## Proteome of Pseudomonas putida KT2440 isoprenol strain with CRISPRi of PP_0812 and PP_2136 versus control

This strain is an isoprenol-producing Pseudomonas putida KT2440 in which CRISPR interference, driven by a nuclease-dead Cas9 and guide RNAs, represses two genes. PP_0812 sits in the cyo operon for the cytochrome bo3 ubiquinol oxidase. PP_2136 encodes FadB of fatty acid beta-oxidation. Whole-cell proteins were compared with a control strain.

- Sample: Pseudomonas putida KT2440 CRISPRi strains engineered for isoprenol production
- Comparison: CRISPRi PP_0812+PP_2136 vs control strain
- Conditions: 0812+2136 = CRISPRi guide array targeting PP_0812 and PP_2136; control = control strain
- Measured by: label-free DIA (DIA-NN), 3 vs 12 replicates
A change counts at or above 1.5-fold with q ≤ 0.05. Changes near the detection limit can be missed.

Of 1816 proteins compared, 55 were higher and 113 lower in “0812+2136” than in “control”.

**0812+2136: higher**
Symbol	Name	Fold change	Replicates agreeing	q
pntAA	proton-translocating NAD(P)(+) transhydrogenase	46×	3/3	5e-06
pvdM	Dipeptidase	18×	3/3	0.0006
pntB	NAD(P) transhydrogenase subunit beta	13×	3/3	1e-05
fumC-I	Fumarate hydratase class II	12×	3/3	0.0004
fadH	2,4-dienoyl-CoA reductase	10×	3/3	1e-05
fpvA	Outer membrane ferripyoverdine receptor FpvA, TonB-dependent	5.7×	3/3	0.006
PP_3924	SCP2 domain-containing protein	5.6×	3/3	0.0008
pvdY	Hydroxyproline acetylase	5.4×	3/3	0.003
PP_3923	Phosphoglycerate mutase	5×	3/3	0.01
livF-II	High-affinity branched-chain amino acid transport ATP-binding protein	4.8×	3/3	0.002
braF	High-affinity branched-chain amino acid transport ATP-binding protein BraF	4.6×	3/3	0.006
PP_0368	Acyl-CoA dehydrogenase	4.2×	3/3	4e-11
phnW	2-aminoethylphosphonate--pyruvate transaminase	4.1×	3/3	0.003
PP_4689	Heme/hemin ABC transporter, periplasmic heme/hemin-binding protein	4×	3/3	0.02
PP_3699	Uncharacterized protein	3.6×	3/3	0.002
PP_2144	Transcriptional regulator, TetR family	3.5×	3/3	0.0009
cioA	Ubiquinol oxidase subunit I, cyanide insensitive	3.4×	3/3	0.01
PP_2308	Acyl-CoA thioesterase II	3.1×	3/3	4e-05
PP_5651	Uncharacterized protein	3×	3/3	0.03
PP_2793	Acyl-CoA dehydrogenase family protein	3×	3/3	0.003
PP_4652	Membrane protein	2.9×	3/3	0.05
PP_2794	Oxidoreductase, short chain dehydrogenase/reductase family	2.9×	3/3	0.02
copA-II	Copper resistance protein A	2.8×	3/3	0.01
PP_2380	Transporter	2.8×	3/3	0.01
mcpQ	Methyl-accepting chemotaxis protein McpQ	2.5×	3/3	4e-05
yqhD	Alcohol dehydrogenase, NAD(P)-dependent	2.5×	3/3	0.04
PP_0913	Imelysin-like domain-containing protein	2.5×	3/3	5e-06
proC	Pyrroline-5-carboxylate reductase	2.3×	3/3	0.0009
PP_2792	DUF6285 domain-containing protein	2.3×	3/3	0.0004
PP_4867	Branched-chain amino acid ABC transporter, periplasmic amino acid-binding protein (BraC-like)	2.3×	3/3	2e-06
PP_4203	Electron transfer flavoprotein-ubiquinone oxidoreductase	2.1×	3/3	2e-07
PP_4817	MaoC domain protein	2×	3/3	0.0004
cspD	Cold shock-like protein CspD	2×	3/3	0.0001
bglX	beta-glucosidase	1.9×	3/3	0.02
ansB	Glutaminase-asparaginase	1.8×	3/3	0.002
PP_4448	Helicase HerA central domain-containing protein	1.8×	3/3	0.001
PP_4310	Hydantoin racemase	1.8×	3/3	0.0004
PP_1157	Acetolactate synthase	1.8×	3/3	9e-06
PP_4888	Methyl-accepting chemotaxis transducer	1.8×	3/3	0.0007
pucM	5-hydroxyisourate hydrolase	1.7×	3/3	0.02
regA	Photosynthetic apparatus regulatory protein RegA	1.7×	3/3	0.0005
adk	Adenylate kinase	1.7×	3/3	1e-06
PP_0909	Imelysin-like domain-containing protein	1.7×	3/3	0.04
sbp-I	Sulfate ABC transporter	1.7×	3/3	0.0002
PP_5212	Oxidoreductase, iron-sulfur-binding	1.6×	3/3	0.04
ppnP	Pyrimidine/purine nucleoside phosphorylase	1.6×	3/3	0.01
artJ	L-arginine ABC transporter-periplasmic binding subunit	1.6×	3/3	0.003
atpH	ATP synthase subunit delta	1.6×	3/3	0.03
PP_0591	Adenine deaminase	1.5×	3/3	0.01
atpA	ATP synthase subunit alpha	1.5×	3/3	3e-08
PP_1786	Glycosyl transferase	1.5×	3/3	0.03
PP_5007	Polyhydroxyalkanoate granule-associated protein GA2	1.5×	3/3	0.0006

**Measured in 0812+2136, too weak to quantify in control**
Symbol	Description	Replicates detected
PP_5008	Poly granule-associated protein	3/3
PP_2379	Cytochrome oxidase biogenesis protein	3/3
dppA-I	Dipeptide ABC transporter-periplasmic binding protein	3/3

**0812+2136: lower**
Symbol	Description	Fold change	Replicates agreeing	q
aldB-II	Aldehyde dehydrogenase	80×	3/3	2e-09
emrA	Multidrug efflux transport system-membrane fusion protein	17×	2/2	4e-10
PP_4856	Bacterioferritin	11×	3/3	2e-05
pedE	Quinoprotein alcohol dehydrogenase PedE	10×	3/3	0.0001
cyoA	Ubiquinol oxidase subunit 2	9.2×	3/3	1e-10
fliD	Flagellar hook-associated protein 2	6.6×	3/3	1e-06
PP_3092	Type IV / VI secretion system DotU domain-containing protein	6.2×	3/3	0.03
pqqB	Coenzyme PQQ synthesis protein B	6.1×	3/3	3e-08
acnA-I	Aconitate hydratase	5.4×	3/3	4e-11
PP_0375	Prolyl oligopeptidase family protein	5.4×	2/2	0.0003
aceA	Isocitrate lyase	5.3×	3/3	1e-05
pqqC	Pyrroloquinoline-quinone synthase	4.8×	3/3	2e-08
PP_2059	UPF0337 protein PP_2059	4.8×	2/2	0.005
PP_0763	Medium-chain-fatty-acid CoA ligase	4.4×	3/3	2e-10
nicB	Nicotinate dehydrogenase subunit B	4.2×	2/2	0.0002
bkdAB	Branched-chain alpha-keto acid dehydrogenase complex, beta subunit	3.7×	3/3	0.005
radA	DNA repair protein RadA	3.7×	3/3	0.05
flgL	Flagellar hook-associated protein FlgL	3.4×	3/3	0.03
lipA	Lipoyl synthase	3.4×	3/3	0.001
fliC	Flagellin	3.4×	3/3	4e-06
PP_5458	Secreted protein	3.3×	2/2	0.01
PP_5700	Ribosomal subunit interface protein	3.2×	3/3	0.002
selA	L-seryl-tRNA(Sec) selenium transferase	3.2×	3/3	0.007
dadA2	D-amino acid dehydrogenase 2	3.2×	2/2	0.002
PP_3834	non-specific serine/threonine protein kinase	3.1×	3/3	0.008
rmf	Ribosome modulation factor	3×	3/3	0.02
PP_3139	Glycosyl transferase, group 1 family protein	3×	3/3	0.005
ygaU	Regulator of murein cross-linking	3×	3/3	1e-06
PP_3091	ImcF-like family protein	2.9×	3/3	0.03
PP_1502	OmpA family protein	2.9×	3/3	2e-06
galE	UDP-glucose 4-epimerase	2.8×	3/3	0.01
PP_2942	Response regulator	2.7×	2/2	0.04
hpd	4-hydroxyphenylpyruvate dioxygenase	2.7×	3/3	2e-06
algB	Alginate biosynthesis transcriptional regulatory protein AlgB	2.6×	3/3	0.002
sucC	Succinate--CoA ligase [ADP-forming] subunit beta	2.6×	3/3	8e-11
PP_4983	Tryptophan 2-monooxygenase	2.5×	2/2	0.02
PP_2233	Hydrolase, isochorismatase family	2.5×	3/3	0.0001
pstS	Phosphate-binding protein PstS	2.5×	3/3	0.03
PP_5365	Fatty acid methyltransferase	2.5×	3/3	0.03
capB	Cold shock protein CapB	2.4×	3/3	0.005
PP_1389	Oxaloacetate decarboxylase	2.4×	3/3	0.003
PP_4911	ABC-type transport auxiliary lipoprotein component domain-containing protein	2.3×	3/3	2e-05
fruK	Phosphofructokinase	2.3×	3/3	0.007
PP_0576	Lipoprotein	2.3×	3/3	0.003
PP_2356	histidine kinase	2.3×	3/3	0.006
mmsB	3-hydroxyisobutyrate dehydrogenase	2.3×	3/3	8e-05
sucD	Succinate--CoA ligase	2.3×	3/3	3e-08
fdoG	Formate dehydrogenase-O major subunit	2.3×	3/3	4e-05
PP_0596	Omega-amino acid--pyruvate aminotransferase	2.2×	3/3	4e-05
PP_4770	DUF2076 domain-containing protein	2.2×	3/3	2e-06
ptxD	Phosphonate dehydrogenase	2.2×	3/3	3e-05
bktB	Beta-ketothiolase BktB	2.2×	3/3	0.003
algC	Phosphomannomutase/phosphoglucomutase	2.2×	3/3	6e-05
fruB	phosphoenolpyruvate--protein phosphotransferase	2.2×	3/3	1e-06
PP_2189	DUF883 domain-containing protein	2.1×	3/3	7e-05
icd	Isocitrate dehydrogenase	2.1×	3/3	8e-05
ycfJ	Regulator of flagellation	2.1×	3/3	1e-06
xenB	Xenobiotic reductase B	2.1×	3/3	0.03
nhaP2	K(+)/H(+) antiporter NhaP2	2.1×	3/3	0.03
PP_3415	Transcriptional regulator, LacI family	2.1×	3/3	0.02
iscA	Iron-binding protein IscA	2×	3/3	0.02
katG	Catalase-peroxidase	2×	3/3	1e-06
nuoH	NADH-quinone oxidoreductase subunit H	1.9×	3/3	0.0002
elbB	Glyoxalase	1.9×	3/3	0.004
mmsA-II	methylmalonate-semialdehyde dehydrogenase (CoA acylating)	1.9×	3/3	4e-05
nuoI	NADH-quinone oxidoreductase subunit I	1.8×	3/3	1e-05
PP_3611	Uncharacterized protein	1.8×	3/3	5e-06
mmsA-I	methylmalonate-semialdehyde dehydrogenase (CoA acylating)	1.8×	3/3	0.0009
PP_0370	Acyl-CoA dehydrogenase family protein	1.7×	3/3	0.02
recN	DNA repair protein RecN	1.7×	3/3	0.02
nuoF	NADH-quinone oxidoreductase subunit F	1.7×	3/3	1e-07
PP_0017	Transcriptional regulator	1.7×	3/3	0.0006
thiC	Phosphomethylpyrimidine synthase	1.7×	3/3	0.0001
hmgC	Maleylacetoacetate isomerase	1.7×	3/3	0.04
pepP	Proline aminopeptidase P II	1.7×	3/3	0.05
arcB	Ornithine carbamoyltransferase, catabolic	1.7×	3/3	5e-06
nuoE	NADH-quinone oxidoreductase subunit E	1.7×	3/3	0.05
accD	Acetyl-coenzyme A carboxylase carboxyl transferase subunit beta	1.7×	3/3	1e-06
nuoB	NADH-quinone oxidoreductase subunit B	1.6×	3/3	0.0004
mfd	Transcription-repair-coupling factor	1.6×	3/3	0.007
clpA	ATP-dependent serine protease	1.6×	3/3	0.002
sucB	Dihydrolipoyllysine-residue succinyltransferase component of 2-oxoglutarate dehydrogenase complex	1.6×	3/3	2e-07
PP_2648	Universal stress protein family	1.6×	3/3	0.04
PP_0541	Acetyltransferase, GNAT family	1.6×	3/3	0.003
accA	Acetyl-coenzyme A carboxylase carboxyl transferase subunit alpha	1.6×	3/3	0.0001
spuC-II	Polyamine:pyruvate transaminase	1.6×	3/3	0.001
sucA	oxoglutarate dehydrogenase (succinyl-transferring)	1.6×	3/3	2e-06
apaH	Bis(5'-nucleosyl)-tetraphosphatase, symmetrical	1.6×	3/3	0.03
nrdB	Ribonucleoside-diphosphate reductase subunit beta	1.6×	3/3	0.008
deaD	ATP-dependent RNA helicase DeaD	1.6×	3/3	0.008
PP_0998	DUF5064 domain-containing protein	1.6×	3/3	0.05
PP_3431	D-lactate dehydratase	1.6×	3/3	0.04
hmgB	fumarylacetoacetase	1.6×	3/3	0.0009
nuoC	NADH-quinone oxidoreductase subunit C/D	1.6×	3/3	4e-06
pabA	Aminodeoxychorismate synthase / para-aminobenzoate synthase multi-enzyme complex	1.6×	3/3	0.0008
PP_0088	Alkanal monooxygenase	1.5×	3/3	0.01
calB	Aldehyde dehydrogenase	1.5×	3/3	0.02
PP_0886	DUF541 domain-containing protein	1.5×	3/3	0.03
nuoG	NADH-quinone oxidoreductase subunit G	1.5×	3/3	2e-06
chrR	Quinone reductase	1.5×	3/3	0.0008
PP_2907	DNA-binding response regulator	1.5×	3/3	0.01
PP_0235	Peroxidase	1.5×	3/3	0.002
guaD	Guanine deaminase	1.5×	3/3	0.006
PP_1478	Xenobiotic reductase	1.5×	3/3	2e-06
PP_4316	D-isomer specific 2-hydroxyacid dehydrogenase family protein	1.5×	3/3	0.05

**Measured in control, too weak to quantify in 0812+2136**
Gene	Description	Replicates detected
PP_1399	Heme utilization protein	12/12
PP_2663	GfdT protein	12/12
PP_2662	Porin domain-containing protein	11/12
PP_2668	ABC efflux transporter, ATP-binding protein	12/12
agmR	Glycerol metabolism activator	11/12
PP_2422	Carboxymuconolactone decarboxylase-like domain-containing protein	10/12
PP_2678	Hydrolase	10/12
PP_0085	DUF883 domain-containing protein	12/12

The bo3 oxidase subunit CyoA is reduced and the transhydrogenase PntAA/PntB is strongly raised. Several pyoverdine siderophore proteins (PvdM, PvdY and the receptor FpvA) increase. The aldehyde dehydrogenase AldB-II, PedE, PQQ synthesis proteins and flagellar proteins decrease.